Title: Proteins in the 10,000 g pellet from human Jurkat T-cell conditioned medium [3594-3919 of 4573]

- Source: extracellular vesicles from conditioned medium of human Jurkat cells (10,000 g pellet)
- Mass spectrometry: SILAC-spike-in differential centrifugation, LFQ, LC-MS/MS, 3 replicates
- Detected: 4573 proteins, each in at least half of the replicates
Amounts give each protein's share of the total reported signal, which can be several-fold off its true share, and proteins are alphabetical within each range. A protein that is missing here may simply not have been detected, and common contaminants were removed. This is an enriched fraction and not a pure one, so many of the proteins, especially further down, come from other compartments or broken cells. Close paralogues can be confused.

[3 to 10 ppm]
- AAMDC, Mth938 domain-containing protein | known location: cytoplasm
- ABHD16A, Phosphatidylserine lipase ABHD16A | known location: membrane
- ABI2, Abl interactor 2 | known location: cytoplasm and nucleus
- ABL2, Tyrosine-protein kinase ABL2 | known location: cytoplasm and cytoskeleton
- ACADS, Short-chain specific acyl-CoA dehydrogenase, mitochondrial | known location: mitochondrion
- ADAM15, Disintegrin and metalloproteinase domain-containing protein 15 | known location: endomembrane system and cell junction
- AGK, Acylglycerol kinase, mitochondrial | known location: mitochondrion
- AGTRAP, Type-1 angiotensin II receptor-associated protein | known location: endoplasmic reticulum and Golgi
- AK3, GTP:AMP phosphotransferase AK3, mitochondrial | known location: mitochondrion
- AKAP8L, A-kinase anchor protein 8-like | known location: nucleus and pml body
- ALAD, Delta-aminolevulinic acid dehydratase | known location: cytoplasm and cytosol
- ALDH3A2, Aldehyde dehydrogenase family 3 member A2 | known location: microsome membrane and endoplasmic reticulum
- ANAPC16, Anaphase-promoting complex subunit 16 | known location: cytoplasm and nucleus
- ANAPC4, Anaphase-promoting complex subunit 4 | known location: nucleus
- ANKLE2, Ankyrin repeat and LEM domain-containing protein 2 | known location: endoplasmic reticulum
- ANKMY2, Ankyrin repeat and MYND domain-containing protein 2 | known location: cell projection and cilium
- ANKRD17, Ankyrin repeat domain-containing protein 17 | known location: cytoplasm and nucleus
- ANO10, Anoctamin-10 | known location: cell membrane
- ANTXR2, Anthrax toxin receptor 2 | known location: cell membrane and endoplasmic reticulum
- AP3S1, AP-3 complex subunit sigma-1 | known location: Golgi and cytoplasmic vesicle membrane
- APH1A, Gamma-secretase subunit APH-1A | known location: endoplasmic reticulum and Golgi
- ARFRP1, ADP-ribosylation factor-related protein 1 | known location: Golgi
- ARL4C, ADP-ribosylation factor-like protein 4C | known location: cell projection and filopodium
- ARPP21, cAMP-regulated phosphoprotein 21 | known location: cytoplasm
- ASCC1, Activating signal cointegrator 1 complex subunit 1 | known location: nucleus
- ASL, Argininosuccinate lyase
- ATG13, Autophagy-related protein 13 | known location: cytoplasm and cytosol
- ATP13A1, Endoplasmic reticulum transmembrane helix translocase | known location: endoplasmic reticulum
- ATP9B, Probable phospholipid-transporting ATPase IIB | known location: Golgi
- ATXN2, Ataxin-2 | known location: cytoplasm
- AVL9, Late secretory pathway protein AVL9 homolog | known location: recycling endosome and membrane
- BAG1, BAG family molecular chaperone regulator 1 | known location: nucleus and cytoplasm
- BAG3, BAG family molecular chaperone regulator 3 | known location: nucleus and cytoplasm
- BCL11B, B-cell lymphoma/leukemia 11B | known location: nucleus
- BIN3, Bridging integrator 3 | known location: cytoplasm and cytoskeleton
- BRAT1, Integrator complex assembly factor BRAT1 | known location: nucleus and cytoplasm
- BTBD2, BTB/POZ domain-containing protein 2 | known location: cytoplasm
- BUB1, Mitotic checkpoint serine/threonine-protein kinase BUB1 | known location: nucleus and chromosome
- C16orf54, Transmembrane protein C16orf54 | known location: membrane
- CABLES2, CDK5 and ABL1 enzyme substrate 2
- CAMKV, CaM kinase-like vesicle-associated protein | known location: cell membrane and cytoplasmic vesicle membrane
- CARS2, Probable cysteine--tRNA ligase, mitochondrial | known location: mitochondrion
- CASTOR2, Cytosolic arginine sensor for mTORC1 subunit 2 | known location: cytoplasm and cytosol
- CBX1, Chromobox protein homolog 1 | known location: nucleus
- CCDC85C, Coiled-coil domain-containing protein 85C | known location: cell junction and tight junction
- CCDC86, Coiled-coil domain-containing protein 86 | known location: nucleus and chromosome
- CCNK, Cyclin-K | known location: nucleus
- CDC26, Anaphase-promoting complex subunit CDC26 | known location: nucleus
- CDC45, Cell division control protein 45 homolog | known location: nucleus and chromosome
- CEP135, Centrosomal protein of 135 kDa | known location: cytoplasm and cytoskeleton
- CEP44, Centrosomal protein of 44 kDa | known location: cytoplasm and cytoskeleton
- CETN3, Centrin-3 | known location: cytoplasm and cytoskeleton
- CHAF1A, Chromatin assembly factor 1 subunit A | known location: nucleus
- CHST11, Carbohydrate sulfotransferase 11 | known location: Golgi
- CKAP4, Cytoskeleton-associated protein 4 | known location: endoplasmic reticulum and cell membrane
- CNNM2, Metal transporter CNNM2 | known location: cell membrane
- COG4, Conserved oligomeric Golgi complex subunit 4 | known location: cytoplasm and cytosol
- COPS7A, COP9 signalosome complex subunit 7a | known location: cytoplasm and nucleus
- CREBBP, CREB-binding protein | known location: cytoplasm and nucleus
- CRELD2, Protein disulfide isomerase CRELD2 | known location: endoplasmic reticulum
- CRK, Adapter molecule crk | known location: cytoplasm and cell membrane
- CSTF3, Cleavage stimulation factor subunit 3 | known location: nucleus
- DAP3, Small ribosomal subunit protein mS29 | known location: mitochondrion
- DDX27, Probable ATP-dependent RNA helicase DDX27 | known location: nucleus and nucleolus
- DENND10/DENND10P1, DENN domain-containing protein 10 | known location: late endosome
- DENND3, DENN domain-containing protein 3 | known location: cytoplasm
- DGKH, Diacylglycerol kinase eta | known location: cytoplasm and cell membrane
- DHRS1, Dehydrogenase/reductase SDR family member 1 | known location: endoplasmic reticulum
- DMXL1, DmX-like protein 1
- DNAJC17, DnaJ homolog subfamily C member 17 | known location: cytoplasm and nucleus
- DPM3, Dolichol-phosphate mannosyltransferase subunit 3 | known location: endoplasmic reticulum
- DTX3L, E3 ubiquitin-protein ligase DTX3L | known location: cytoplasm and nucleus
- DYNC1LI2, Cytoplasmic dynein 1 light intermediate chain 2 | known location: cytoplasm and cytoskeleton
- EFNB1, Ephrin-B1 | known location: cell membrane and membrane raft
- EIF2AK2, Interferon-induced, double-stranded RNA-activated protein kinase | known location: cytoplasm and nucleus
- EIF2AK4, eIF-2-alpha kinase GCN2 | known location: cytoplasm
- EIF4G3, Eukaryotic translation initiation factor 4 gamma 3
- ELMOD2, ELMO domain-containing protein 2
- EMC8, ER membrane protein complex subunit 8 | known location: endoplasmic reticulum
- ENPP4, Bis(5'-adenosyl)-triphosphatase ENPP4 | known location: cell membrane
- ERI3, ERI1 exoribonuclease 3
- EWSR1, RNA-binding protein EWS | known location: nucleus and cytoplasm
- EXOSC1, Exosome complex component CSL4 | known location: nucleus and nucleolus
- FAIM, Fas apoptotic inhibitory molecule 1 | known location: cytoplasm
- FRYL, Protein furry homolog-like
- FYCO1, FYVE and coiled-coil domain-containing protein 1 | known location: cytoplasmic vesicle and autophagosome
- GDPD1, Lysophospholipase D GDPD1 | known location: cytoplasm and membrane
- GINS4, DNA replication complex GINS protein SLD5 | known location: nucleus and chromosome
- GLYR1, Cytokine-like nuclear factor N-PAC | known location: nucleus and chromosome
- GON7, EKC/KEOPS complex subunit GON7 | known location: nucleus
- GTF2B, Transcription initiation factor IIB | known location: nucleus and chromosome
- GTF3C2, General transcription factor 3C polypeptide 2 | known location: nucleus
- H6PD, GDH/6PGL endoplasmic bifunctional protein | known location: endoplasmic reticulum
- HEATR3, HEAT repeat-containing protein 3
- HEG1, Protein HEG homolog 1 | known location: cell membrane and cell junction
- HHIP, Hedgehog-interacting protein | known location: cell membrane and secreted
- HMGA1, High mobility group protein HMG-I/HMG-Y | known location: nucleus and chromosome
- HPGD, 15-hydroxyprostaglandin dehydrogenase [NAD(+)] | known location: cytoplasm
- HS2ST1, Heparan sulfate 2-O-sulfotransferase 1 | known location: Golgi
- HSF1, Heat shock factor protein 1 | known location: nucleus and cytoplasm
- ICOS, Inducible T-cell costimulator | known location: cell membrane and secreted
- IFNGR1, Interferon gamma receptor 1 | known location: cell membrane
- IGF1R, Insulin-like growth factor 1 receptor | known location: cell membrane
- IGFBP2, Insulin-like growth factor-binding protein 2 | known location: secreted
- IGSF3, Immunoglobulin superfamily member 3 | known location: membrane
- INPP5B, Type II inositol 1,4,5-trisphosphate 5-phosphatase | known location: cytoplasm and cytosol
- INTS7, Integrator complex subunit 7 | known location: nucleus and chromosome
- ISCU, Iron-sulfur cluster assembly enzyme ISCU | known location: mitochondrion and cytoplasm
- ISY1, Pre-mRNA-splicing factor ISY1 homolog | known location: nucleus
- JPH1, Junctophilin-1 | known location: cell membrane and endoplasmic reticulum
- JTB, Protein JTB | known location: membrane and mitochondrion
- KAT7, Histone acetyltransferase KAT7 | known location: nucleus and chromosome
- KHDC4, KH homology domain-containing protein 4 | known location: nucleus and cytoplasm
- KIAA0930, Uncharacterized protein KIAA0930
- KLRG2, Killer cell lectin-like receptor subfamily G member 2 | known location: membrane
- KRI1, Protein KRI1 homolog
- LAMTOR3, Ragulator complex protein LAMTOR3 | known location: late endosome membrane
- LPCAT3, Lysophospholipid acyltransferase 5 | known location: endoplasmic reticulum
- LRCH3, DISP complex protein LRCH3 | known location: cytoplasm
- LRCH4, Leucine-rich repeat and calponin homology domain-containing protein 4 | known location: cell membrane
- LRPAP1, Alpha-2-macroglobulin receptor-associated protein | known location: rough endoplasmic reticulum lumen and endoplasmic reticulum
- LRRC8D, Volume-regulated anion channel subunit LRRC8D | known location: cell membrane and endoplasmic reticulum
- LSM1, U6 snRNA-associated Sm-like protein LSm1 | known location: cytoplasm and p-body
- LUC7L2, Putative RNA-binding protein Luc7-like 2 | known location: nucleus and nucleoplasm
- MAP2K3, Dual specificity mitogen-activated protein kinase kinase 3
- MAP3K20, Mitogen-activated protein kinase kinase kinase 20 | known location: cytoplasm and nucleus
- MAP7D1, MAP7 domain-containing protein 1 | known location: cytoplasm and cytoskeleton
- MAPK8, Mitogen-activated protein kinase 8 | known location: cytoplasm and nucleus
- MAPK9, Mitogen-activated protein kinase 9 | known location: cytoplasm and nucleus
- MBD2, Methyl-CpG-binding domain protein 2 | known location: nucleus and chromosome
- MED11, Mediator of RNA polymerase II transcription subunit 11 | known location: nucleus
- MED23, Mediator of RNA polymerase II transcription subunit 23 | known location: nucleus
- MED24, Mediator of RNA polymerase II transcription subunit 24 | known location: nucleus
- MED29, Mediator of RNA polymerase II transcription subunit 29 | known location: nucleus
- MED30, Mediator of RNA polymerase II transcription subunit 30 | known location: nucleus
- MED4, Mediator of RNA polymerase II transcription subunit 4 | known location: nucleus
- MEMO1, Protein MEMO1
- MIOS, GATOR2 complex protein MIOS | known location: lysosome
- MKRN2, E3 ubiquitin-protein ligase makorin-2 | known location: cytoplasm and nucleus
- MLST8, Target of rapamycin complex subunit LST8 | known location: lysosome and cytoplasm
- MOB2, MOB kinase activator 2 | known location: nucleus and cytoplasm
- MOCS3, Adenylyltransferase and sulfurtransferase MOCS3 | known location: cytoplasm and cytosol
- MPHOSPH8, M-phase phosphoprotein 8 | known location: nucleus and chromosome
- MRFAP1, MORF4 family-associated protein 1 | known location: nucleus and cytoplasm
- MRPL11, Large ribosomal subunit protein uL11m | known location: mitochondrion
- MRPL17, Large ribosomal subunit protein bL17m | known location: mitochondrion
- MRPL48, Large ribosomal subunit protein mL48 | known location: mitochondrion
- MRPL49, Large ribosomal subunit protein mL49 | known location: mitochondrion
- MRPS11, Small ribosomal subunit protein uS11m | known location: mitochondrion
- MRPS22, Small ribosomal subunit protein mS22 | known location: mitochondrion
- MRPS25, Small ribosomal subunit protein mS25 | known location: mitochondrion
- MRPS35, Small ribosomal subunit protein mS35 | known location: mitochondrion
- MRPS9, Small ribosomal subunit protein uS9m | known location: mitochondrion
- MSTO1, Protein misato homolog 1 | known location: mitochondrion and cytoplasm
- MTCH2, Mitochondrial carrier homolog 2 | known location: mitochondrion
- MTX1, Metaxin-1 | known location: membrane and mitochondrion
- MYO1F, Unconventional myosin-If
- MYO5A, Unconventional myosin-Va
- NAA40, N-alpha-acetyltransferase 40 | known location: cytoplasm and nucleus
- NACC1, Nucleus accumbens-associated protein 1 | known location: nucleus and cytoplasm
- NCAM1, Neural cell adhesion molecule 1 | known location: cell membrane and secreted
- NDUFA7, NADH dehydrogenase [ubiquinone] 1 alpha subcomplex subunit 7 | known location: mitochondrion
- NDUFS4, NADH dehydrogenase [ubiquinone] iron-sulfur protein 4, mitochondrial | known location: mitochondrion
- NDUFS7, NADH dehydrogenase [ubiquinone] iron-sulfur protein 7, mitochondrial | known location: mitochondrion
- NDUFV1, NADH dehydrogenase [ubiquinone] flavoprotein 1, mitochondrial | known location: mitochondrion
- NDUFV2, NADH dehydrogenase [ubiquinone] flavoprotein 2, mitochondrial | known location: mitochondrion
- NFKBIB, NF-kappa-B inhibitor beta | known location: cytoplasm and nucleus
- NFX1, Transcriptional repressor NF-X1 | known location: nucleus
- NME4, Nucleoside diphosphate kinase, mitochondrial | known location: mitochondrion
- NMRAL1, NmrA-like family domain-containing protein 1 | known location: cytoplasm and perinuclear region
- NMT2, Glycylpeptide N-tetradecanoyltransferase 2 | known location: cytoplasm and membrane
- NOL6, Nucleolar protein 6 | known location: nucleus and nucleolus
- NOP9, Nucleolar protein 9
- NR2C2AP, Nuclear receptor 2C2-associated protein | known location: nucleus
- NUB1, NEDD8 ultimate buster 1 | known location: nucleus
- NUDT15, Nucleotide triphosphate diphosphatase NUDT15
- NXN, Nucleoredoxin | known location: cytoplasm and cytosol
- OAS3, 2'-5'-oligoadenylate synthase 3 | known location: cytoplasm and nucleus
- OBI1, ORC ubiquitin ligase 1 | known location: chromosome
- OIP5, Protein Mis18-beta | known location: nucleus and chromosome
- ORAI2, Protein orai-2 | known location: cell membrane
- ORMDL3, ORM1-like protein 3 | known location: endoplasmic reticulum
- OXSM, 3-oxoacyl-[acyl-carrier-protein] synthase, mitochondrial | known location: mitochondrion
- PAN3, PAN2-PAN3 deadenylation complex subunit PAN3 | known location: cytoplasm and p-body
- PAPOLA, Poly(A) polymerase alpha | known location: cytoplasm and nucleus
- PARD6B, Partitioning defective 6 homolog beta | known location: cytoplasm and cell membrane
- PCIF1, mRNA (2'-O-methyladenosine-N(6)-)-methyltransferase | known location: nucleus
- PCK2, Phosphoenolpyruvate carboxykinase [GTP], mitochondrial | known location: mitochondrion
- PCYOX1, Prenylcysteine oxidase 1 | known location: lysosome
- PDIA5, Protein disulfide-isomerase A5 | known location: endoplasmic reticulum
- PDPR, Pyruvate dehydrogenase phosphatase regulatory subunit, mitochondrial | known location: mitochondrion
- PGPEP1, Pyroglutamyl-peptidase 1 | known location: cytoplasm
- PHAX, Phosphorylated adapter RNA export protein | known location: nucleus and nucleoplasm
- PHF8, Histone lysine demethylase PHF8 | known location: nucleus and nucleolus
- PHKA2, Phosphorylase b kinase regulatory subunit alpha, liver isoform | known location: cell membrane
- PIK3CG, Phosphatidylinositol 4,5-bisphosphate 3-kinase catalytic subunit gamma isoform | known location: cytoplasm and cell membrane
- PJA2, E3 ubiquitin-protein ligase Praja-2 | known location: cytoplasm and cell membrane
- PLBD2, Putative phospholipase B-like 2 | known location: lysosome
- PLEKHG4, Puratrophin-1
- PMM1, Phosphomannomutase 1 | known location: cytoplasm
- PNKP, Bifunctional polynucleotide phosphatase/kinase | known location: nucleus and chromosome
- POC1A, POC1 centriolar protein homolog A | known location: cytoplasm and cytoskeleton
- POGZ, Pogo transposable element with ZNF domain | known location: nucleus and chromosome
- POLB, DNA polymerase beta | known location: nucleus and cytoplasm
- POLR2I, DNA-directed RNA polymerase II subunit RPB9 | known location: nucleus and nucleolus
- POLR3A, DNA-directed RNA polymerase III subunit RPC1 | known location: nucleus and cytoplasm
- PPM1E, Protein phosphatase 1E | known location: nucleus and cytoplasm
- PPP1R13L, RelA-associated inhibitor | known location: cytoplasm and nucleus
- PPP1R21, Protein phosphatase 1 regulatory subunit 21 | known location: early endosome
- PPP2R2D, Serine/threonine-protein phosphatase 2A 55 kDa regulatory subunit B delta isoform | known location: cytoplasm
- PPT1, Palmitoyl-protein thioesterase 1 | known location: lysosome and secreted
- PRAF2, PRA1 family protein 2 | known location: endosome membrane
- PRKACA, cAMP-dependent protein kinase catalytic subunit alpha | known location: cytoplasm and cell membrane
- PRNP, Major prion protein | known location: cell membrane and Golgi
- PRUNE1, Exopolyphosphatase PRUNE1 | known location: cytoplasm and nucleus
- PRXL2B, Prostamide/prostaglandin F synthase | known location: cytoplasm and cytosol
- PTRH2, Peptidyl-tRNA hydrolase 2, mitochondrial | known location: mitochondrion
- PWP2, Periodic tryptophan protein 2 homolog | known location: nucleus and nucleolus
- Q6ZSR9, Uncharacterized protein FLJ45252
- R3HDM1, R3H domain-containing protein 1
- RAB29, Ras-related protein Rab-7L1 | known location: cell membrane and cytoplasm
- RABEPK, Rab9 effector protein with kelch motifs | known location: cytoplasm and endosome membrane
- RABL6, Rab-like protein 6 | known location: cytoplasm and nucleus
- RAF1, RAF proto-oncogene serine/threonine-protein kinase | known location: cytoplasm and cell membrane
- RALGAPB, Ral GTPase-activating protein subunit beta
- RANBP9, Ran-binding protein 9 | known location: cytoplasm and nucleus
- RBBP9, Serine hydrolase RBBP9
- RBM10, RNA-binding protein 10 | known location: nucleus
- RCHY1, RING finger and CHY zinc finger domain-containing protein 1 | known location: nucleus and cytoplasm
- RCN2, Reticulocalbin-2 | known location: endoplasmic reticulum
- RDH14, Retinol dehydrogenase 14
- RIN3, Ras and Rab interactor 3 | known location: cytoplasm and cytoplasmic vesicle
- RIOK2, Serine/threonine-protein kinase RIO2 | known location: cytoplasm
- RMC1, Regulator of MON1-CCZ1 complex | known location: lysosome and late endosome membrane
- RNF123, E3 ubiquitin-protein ligase RNF123 | known location: cytoplasm
- RNF31, E3 ubiquitin-protein ligase RNF31 | known location: cytoplasm
- RNGTT, mRNA-capping enzyme | known location: nucleus
- RNPS1, RNA-binding protein with serine-rich domain 1 | known location: nucleus and cytoplasm
- RSRC2, Arginine/serine-rich coiled-coil protein 2
- RUNDC1, RUN domain-containing protein 1
- RWDD4, RWD domain-containing protein 4
- S100A4, Protein S100-A4 | known location: secreted and nucleus
- SAP30, Histone deacetylase complex subunit SAP30 | known location: nucleus
- SASS6, Spindle assembly abnormal protein 6 homolog | known location: cytoplasm and cytoskeleton
- SCARB2, Lysosome membrane protein 2 | known location: lysosome
- SDAD1, Protein SDA1 homolog | known location: nucleus and nucleolus
- SEC63, Translocation protein SEC63 homolog | known location: endoplasmic reticulum
- SH3GL2, Endophilin-A1 | known location: cytoplasm and membrane
- SKA2, Spindle and kinetochore-associated protein 2 | known location: cytoplasm and cytoskeleton
- SLA2, Src-like-adapter 2 | known location: cytoplasm and cell membrane
- SLC12A6, Solute carrier family 12 member 6 | known location: cell membrane and basolateral cell membrane
- SLC15A4, Solute carrier family 15 member 4 | known location: lysosome and endosome membrane
- SLC20A2, Sodium-dependent phosphate transporter 2 | known location: cell membrane and apical cell membrane
- SLC31A1, High affinity copper uptake protein 1 | known location: cell membrane and early endosome membrane
- SLC35F2, Solute carrier family 35 member F2 | known location: membrane
- SLC35F6, Solute carrier family 35 member F6 | known location: mitochondrion and lysosome
- SLFN5, Schlafen family member 5
- SMNDC1, Survival of motor neuron-related-splicing factor 30 | known location: nucleus and cajal body
- SMYD2, N-lysine methyltransferase SMYD2 | known location: cytoplasm and cytosol
- SNRPE, Small nuclear ribonucleoprotein E | known location: cytoplasm and cytosol
- SQSTM1, Sequestosome-1 | known location: cytoplasmic vesicle and autophagosome
- SRSF10, Serine/arginine-rich splicing factor 10 | known location: nucleus and cytoplasm
- STAM2, Signal transducing adapter molecule 2 | known location: cytoplasm and early endosome membrane
- STN1, CST complex subunit STN1 | known location: nucleus and chromosome
- STRADB, STE20-related kinase adapter protein beta | known location: nucleus and cytoplasm
- SUGP2, SURP and G-patch domain-containing protein 2 | known location: nucleus
- SYNJ2, Synaptojanin-2 | known location: cytoplasm and cell membrane
- TACO1, Translational activator of cytochrome c oxidase 1 | known location: mitochondrion
- TAF10, Transcription initiation factor TFIID subunit 10 | known location: nucleus
- TAF8, Transcription initiation factor TFIID subunit 8 | known location: nucleus and cytoplasm
- TANC2, Protein TANC2 | known location: cell projection and dendritic spine
- TBCC, Tubulin-specific chaperone C | known location: cytoplasm
- TERF2, Telomeric repeat-binding factor 2 | known location: nucleus and chromosome
- TFCP2, Alpha-globin transcription factor CP2 | known location: nucleus
- TFIP11, Tuftelin-interacting protein 11 | known location: cytoplasm and nucleus
- TGOLN2, Trans-Golgi network integral membrane protein 2 | known location: cell membrane and Golgi
- TGS1, Trimethylguanosine synthase | known location: cytoplasm and nucleus
- THOC7, THO complex subunit 7 | known location: cytoplasm and nucleus
- TIMM9, Mitochondrial import inner membrane translocase subunit Tim9 | known location: mitochondrion
- TJAP1, Tight junction-associated protein 1 | known location: Golgi and cell junction
- TKTL1, Transketolase-like protein 1 | known location: cytoplasm
- TLK2, Serine/threonine-protein kinase tousled-like 2 | known location: nucleus and nucleoplasm
- TM9SF4, Transmembrane 9 superfamily member 4 | known location: membrane and Golgi
- TMEM126A, Transmembrane protein 126A | known location: mitochondrion
- TMEM154, Transmembrane protein 154 | known location: membrane
- TMEM205, Transmembrane protein 205 | known location: membrane
- TMEM222, Transmembrane protein 222 | known location: membrane and cell projection
- TMEM63B, Mechanosensitive cation channel TMEM63B | known location: cell membrane and endoplasmic reticulum
- TMEM70, Transmembrane protein 70, mitochondrial | known location: mitochondrion
- TMEM87A, Transmembrane protein 87A | known location: cell membrane and Golgi
- TMOD2, Tropomodulin-2 | known location: cytoplasm and cytoskeleton
- TNKS, Poly [ADP-ribose] polymerase tankyrase-1 | known location: cytoplasm and Golgi
- TOX4, TOX high mobility group box family member 4 | known location: nucleus and chromosome
- TRABD, TraB domain-containing protein
- TRAPPC1, Trafficking protein particle complex subunit 1 | known location: Golgi and endoplasmic reticulum
- TRIM32, E3 ubiquitin-protein ligase TRIM32 | known location: cytoplasm and mitochondrion
- TRIO, Triple functional domain protein | known location: cytoplasm and cell projection
- TSTD1, Thiosulfate:glutathione sulfurtransferase | known location: cytoplasm and perinuclear region
- TXNDC9, Thioredoxin domain-containing protein 9 | known location: cytoplasm and nucleus
- UBE2H, Ubiquitin-conjugating enzyme E2 H
- UCKL1, Uridine-cytidine kinase-like 1 | known location: cytoplasm and nucleus
- ULK3, Serine/threonine-protein kinase ULK3 | known location: cytoplasm
- UNC119B, Protein unc-119 homolog B | known location: cell projection and cilium
- UPF3B, Regulator of nonsense transcripts 3B | known location: nucleus and cytoplasm
- UQCC2, Ubiquinol-cytochrome c reductase complex assembly factor 2 | known location: mitochondrion
- USP12, Ubiquitin carboxyl-terminal hydrolase 12 | known location: nucleus and cytoplasm
- USP46, Ubiquitin carboxyl-terminal hydrolase 46 | known location: cytoplasm
- USP48, Ubiquitin carboxyl-terminal hydrolase 48 | known location: cytoplasm and nucleus
- UTP14A, U3 small nucleolar RNA-associated protein 14 homolog A | known location: nucleus and nucleolus
- UTP15, U3 small nucleolar RNA-associated protein 15 homolog | known location: nucleus and nucleolus
- UTP18, U3 small nucleolar RNA-associated protein 18 homolog | known location: nucleus and nucleolus
- VAMP2, Vesicle-associated membrane protein 2 | known location: cytoplasmic vesicle and secretory vesicle
- VKORC1, Vitamin K epoxide reductase complex subunit 1 | known location: endoplasmic reticulum
- VPS26C, Vacuolar protein sorting-associated protein 26C | known location: endosome
- WASF1, Actin-binding protein WASF1 | known location: cytoplasm and cytoskeleton
- XRCC4, DNA repair protein XRCC4 | known location: nucleus and chromosome
- YEATS4, YEATS domain-containing protein 4 | known location: nucleus
- YIF1B, Protein YIF1B | known location: endoplasmic reticulum and Golgi
- ZCCHC8, Zinc finger CCHC domain-containing protein 8 | known location: nucleus and nucleoplasm
- ZFYVE19, Abscission/NoCut checkpoint regulator | known location: cytoplasm and cytoskeleton
- ZMPSTE24, CAAX prenyl protease 1 homolog | known location: endoplasmic reticulum and nucleus
- ZNF28/ZNF888/ZNF468/…, Zinc finger protein 28 | known location: nucleus
- ZNF622, Cytoplasmic 60S subunit biogenesis factor ZNF622 | known location: cytoplasm and nucleus
- ZNF638, Zinc finger protein 638 | known location: nucleus
- ZNF706, Zinc finger protein 706 | known location: cytoplasm and nucleus
- ZWILCH, Protein zwilch homolog | known location: chromosome and centromere